MFHAS1 – Malignant fibrous histiocytoma-amplified sequence 1 in Homo sapiens [Q9Y4C4]

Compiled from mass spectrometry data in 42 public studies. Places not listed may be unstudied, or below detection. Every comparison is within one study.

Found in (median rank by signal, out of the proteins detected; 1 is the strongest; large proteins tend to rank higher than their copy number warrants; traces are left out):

- 2-cell embryo; rank 1800 of 6100 (1 study)
- germinal vesicle oocytes; rank 2100 of 6000 (1 study)
- blastocyst; rank 2300 of 5800 (1 study)
- MOLT-4 cells; rank 3800 of 6100 (1 study)
- OCI-Ly1 cells; rank 4500 of 7900 (1 study)
- lentoid bodies; rank 4700 of 8700 (1 study)
- MEL202 R625G-DEG cells; rank 4600 of 7900 (1 study)
- HEK293 cells; rank 4900 of 8900 (4 studies, 4300 to 6700)
- induced pluripotent stem cells; rank 4700 of 8000 (4 studies, 3800 to 6500)
- A549 cells (Homo sapiens with Influenza A virus); rank 5000 of 8800 (2 studies, 4500 to 5400)
- A549 cells; rank 5100 of 8600 (2 studies, 5000 to 5200)
- U2OS cells; rank 5000 of 8000 (2 studies, 4100 to 5900)
- colorectal tumor; rank 5600 of 10000 (1 study)
- HCT116 cells; rank 5900 of 11000 (1 study)
- Jurkat cells; rank 4900 of 7500 (1 study)
- KBM-7 cells; rank 5000 of 7500 (1 study)
- SH-SY5Y cells; rank 5500 of 8400 (1 study)
- embryonic stem cells; rank 6000 of 9000 (1 study)
- Flp-In T-REx 293 cells; rank 5800 of 8300 (1 study)
- prefrontal cortex; rank 5900 of 8500 (1 study)
- embryoid bodies; rank 6100 of 9000 (1 study)
- foreskin fibroblasts; rank 6100 of 9000 (1 study)
- SK-MEL-28 cells; rank 6900 of 11000 (1 study)
- Huh7 cells; rank 6700 of 9800 (3 studies, 3400 to 7200)
- MDA-MB-468 cells; rank 7300 of 11000 (1 study)
- Merkel cell carcinoma xenograft tumor (Homo sapiens with Mus musculus); rank 7300 of 11000 (1 study)
- LS180 cells; rank 7400 of 11000 (1 study)
- iPSC-derived cardiomyocytes; rank 7500 of 11000 (1 study)

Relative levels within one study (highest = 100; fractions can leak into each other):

- CAL-51 cells 100, HCC1143 cells 83, HCC38 cells 72, HCC1419 cells 69, down to SUM149PT cells 56
- MOLT-4 cells 100, COG-LL-317 cells 97, MOLT-3 cells 92, COG-LL-332h cells 92, down to HAL-01 cells 28

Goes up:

- Torin plus ATR inhibitor vs Torin alone — cultured human cells (FamC set) — 1.4x (n=4)
- BRG1 knockout after 8 months vs early time point — human HCT116 colorectal cancer cells — 1.4x (n=2)
- day 6 vs day 0 of neuronal differentiation — H9 human embryonic stem cells differentiating into induced neurons by NGN2 induction — 1.6x (n=2)
- day 12 vs day 0 of neuronal differentiation — H9 human embryonic stem cells differentiating into induced neurons by NGN2 induction — 1.7x (n=2)
- ATG12 knockout vs wild type — human H9 embryonic stem cell-derived induced neurons at day 20 of differentiation — 1.5x (n=4)
- day 3 of neuronal differentiation vs undifferentiated iPSCs — human KOLF2.1J iPSCs differentiated into neurons in culture — 1.5x (n=5)
- day 7 of neuronal differentiation vs undifferentiated iPSCs — human KOLF2.1J iPSCs differentiated into neurons in culture — 1.7x (n=5)
- day 10 of neuronal differentiation vs undifferentiated iPSCs — human KOLF2.1J iPSCs differentiated into neurons in culture — 1.6x (n=5)
- day 28 of neuronal differentiation vs undifferentiated iPSCs — human KOLF2.1J iPSCs differentiated into neurons in culture — 1.6x (n=5)
- day 11 of differentiation vs day 0 iPSCs — human Ff-I01 iPSCs differentiated into hepatocyte-like cells in 2D culture — 1.4x (n=3)
- day 18 vs day 0 of neuronal induction, 2D culture — human ReNcell neural stem cells differentiated into neurons — 1.7x (n=2)
- day 3 vs day 0 of neuronal induction, 3D culture — human ReNcell neural stem cells differentiated into neurons — 1.4x (n=2)
- differentiated vs undifferentiated, wild type — human SH-SY5Y neuroblastoma cells — quantified only in Diff WT (n=3)

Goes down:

- 5 µM FRB44 vs untreated — patient-derived GNS166 glioma stem cells cultured as adherent neural stem cell cultures — 1.9x (n=4)
- 5 µM FRB56 vs untreated — patient-derived GNS166 glioma stem cells cultured as adherent neural stem cell cultures — 1.8x (n=4)
- gefitinib-resistant HCC827/GR vs parental HCC827 — human HCC827 lung adenocarcinoma cells — quantified only in HCC827 parental (n=3)
- DMAG-17 (3 days) vs untreated — proliferative early-passage human IMR90 lung fibroblasts — quantified only in untreated (n=3)
- day 17 of differentiation vs day 0 — human induced pluripotent stem cells differentiated into keratinocytes in culture — 1.8x (n=5)

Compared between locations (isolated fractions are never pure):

- cultured fibroblasts vs cultured keratinocytes — Homo sapiens — 3.2x higher (n=5)

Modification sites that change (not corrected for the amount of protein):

- S1038 phosphorylation (Q9Y4C4): 10% serum (10 min) vs untreated — human cardiac myocytes (HCM) in culture — 15x lower (n=4)